== ARF2 – ADP-ribosylation factor 2, Equus caballus ==

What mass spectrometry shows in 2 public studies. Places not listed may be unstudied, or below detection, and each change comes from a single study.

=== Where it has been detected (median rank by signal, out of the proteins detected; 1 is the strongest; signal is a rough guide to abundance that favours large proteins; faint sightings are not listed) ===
superficial digital flexor tendon — rank 360 of 4600 (1 study)
deep digital flexor tendon — rank 420 of 3900 (1 study)
common digital extensor tendon — rank 480 of 3800 (1 study)
articular cartilage — rank 480 of 3000 (1 study)